# TMEM160 co-immunoprecipitation from human A549 lung adenocarcinoma cells versus antibody-free control beads

TMEM160 is a small, little-characterised member of the transmembrane protein family. In these lung adenocarcinoma cells it has been seen in both the nucleus and the cytoplasm. Its partners were captured from a mild detergent lysate using an anti-TMEM160 antibody crosslinked to protein A/G beads. Control pull-downs used the same beads and lysate without the antibody.

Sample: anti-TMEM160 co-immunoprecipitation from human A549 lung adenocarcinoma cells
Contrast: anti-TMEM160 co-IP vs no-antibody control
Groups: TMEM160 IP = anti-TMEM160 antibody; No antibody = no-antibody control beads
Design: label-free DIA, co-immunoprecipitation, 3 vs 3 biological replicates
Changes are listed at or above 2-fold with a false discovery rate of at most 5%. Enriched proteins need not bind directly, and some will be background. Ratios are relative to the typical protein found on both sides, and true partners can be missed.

Of 3572 proteins tested, 5 were enriched.

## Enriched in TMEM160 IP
TMEM160: 48-fold, 3/3 agree, q=0.0005; NUP50: 18-fold, 3/3 agree, q=0.002; CXorf38: 16-fold, 3/3 agree, q=0.004; TRIM4: 9.1-fold, 3/3 agree, q=0.04; SH3PXD2B: 5.4-fold, 3/3 agree, q=0.05.

Besides the bait itself, the most enriched partner is the nuclear pore component NUP50, which fits the reported nuclear presence of TMEM160. The list is short and also includes the E3 ligase TRIM4, the podosome scaffold SH3PXD2B and the uncharacterised CXorf38. The control lacked antibody rather than using a non-specific one, so proteins binding the antibody itself cannot be ruled out.